**GPI alpha-1,4-mannosyltransferase I, stabilizing subunit (Pigx), Mus musculus**

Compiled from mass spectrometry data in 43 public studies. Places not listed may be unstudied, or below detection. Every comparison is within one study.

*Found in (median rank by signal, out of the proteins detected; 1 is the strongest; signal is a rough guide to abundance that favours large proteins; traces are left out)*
- intestinal epithelial cells  rank 1700 of 7300 (1 study)
- MIN6 cells  rank 2600 of 8300 (1 study)
- naive CD4+ T cells  rank 2300 of 4500 (1 study)
- mini-oocytes  rank 2800 of 6000 (1 study)
- splenic red pulp macrophages  rank 3300 of 6400 (1 study)
- NSC-34 cells  rank 3300 of 6300 (1 study)
- neural progenitor cells  rank 3600 of 6300 (1 study)
- N9 microglia  rank 3600 of 6300 (1 study)
- spleen  rank 4200 of 8100 (3 studies, 2700 to 5600)
- activated CD4+ T cells  rank 3200 of 4800 (1 study)
- embryonic stem cells  rank 3800 of 6200 (2 studies, 2300 to 5200)
- embryonic fibroblasts  rank 4500 of 8300 (4 studies, 2100 to 5900)
- pancreatic islets  rank 4600 of 8500 (2 studies, 4100 to 5100)
- cortical astrocytes  rank 4100 of 6500 (1 study)
- bone marrow-derived macrophages  rank 4500 of 7800 (1 study)
- liver  rank 4600 of 7700 (2 studies, 4200 to 5000)
- BV-2 cells  rank 4900 of 8100 (1 study)
- CD4+ T cells  rank 4500 of 6700 (2 studies, 3700 to 5200)
- posterior presomitic mesoderm  rank 4800 of 7800 (1 study)
- MutuDC cells  rank 4400 of 6400 (1 study)
- anterior presomitic mesoderm  rank 4800 of 7500 (1 study)
- peritoneal macrophages  rank 4600 of 6800 (1 study)
- somites  rank 4900 of 7500 (1 study)
- T cells  rank 5000 of 7400 (1 study)
- microglia  rank 5200 of 7800 (2 studies, 3700 to 6800)
- podocytes  rank 5100 of 7400 (1 study)
- spinal cord stem cell cultures  rank 5300 of 7700 (1 study)
- testis  rank 5600 of 8600 (1 study)
- thymus  rank 5400 of 8000 (1 study)
- IMG microglial cells  rank 5600 of 8100 (1 study)

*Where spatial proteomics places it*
- endoplasmic reticulum and golgi apparatus  E14TG2a cells
- endoplasmic reticulum  cortical neurons

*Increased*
- FACS-sorted blood progenitor cells from mice | GATA-2 -77 enhancer mutant vs wild type | 1.7× (n=3)
- primary CD4+ T cells from mice transduced with an empty vector | CD3/CD28 activation for 48 h vs non-stimulated, empty vector | 1.8× (n=4)
- mouse embryonic stem cell-derived gastruloids | 96 h vs 0 h | quantified only in 96 h (n=3)
- mouse embryonic stem cell-derived gastruloids | 120 h vs 0 h | quantified only in 120 h (n=3)
- cytoplasmic fraction of livers from 3-month-old C57BL/6 mice | hepatocyte-specific Atg7 knockout vs control | 4.5×
- cytoplasmic fraction of livers from 3-month-old C57BL/6 mice | hepatocyte Atg7 knockout with p62 S351A vs control | 4.8×
- cultured primary mouse mast cells | IgE, IL-4 and IL-33 vs untreated | 1.6× (n=4)
- allograft tumors of mouse melanoma cells grown in C57BL/6 mice | Ndufs4 knockout vs non-targeting control | 1.3× (n=4)
- oocyte-like cells (mini-oocytes) induced in culture from mouse embryonic stem cells vs fully grown oocytes collected from ovaries of mice | 4F mini-oocytes (day 21) vs in vivo fully grown oocytes | 1.9× (n=3)
- oocyte-like cells (mini-oocytes) induced in culture from mouse embryonic stem cells vs fully grown oocytes collected from ovaries of mice | 8F mini-oocytes (day 21) vs in vivo fully grown oocytes | 2× (n=3)

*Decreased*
- kidney of C57BL/6J mice | 4 weeks vs 1 week of age | 1.6× (n=10)
- mouse macrophages in culture | Neisseria OMVs (50 µg/mL, 24 h) vs PBS | 2.4× (n=3)

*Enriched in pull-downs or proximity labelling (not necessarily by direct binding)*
- pull-downs from nucleolar fractions of livers of wild-type mice vs pull-downs from pooled nucleoplasmic and nucleolar fractions of livers of wild-type mice | BMAL1 pull-down vs IgG, nucleolar fraction at ZT8 | quantified only in BMAL1 NO ZT8 (n=4)

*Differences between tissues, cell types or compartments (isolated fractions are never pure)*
- extracellular vesicles from mouse 4T1 breast cancer cells | MoVes vs large EVs | 4.5× higher (n=3)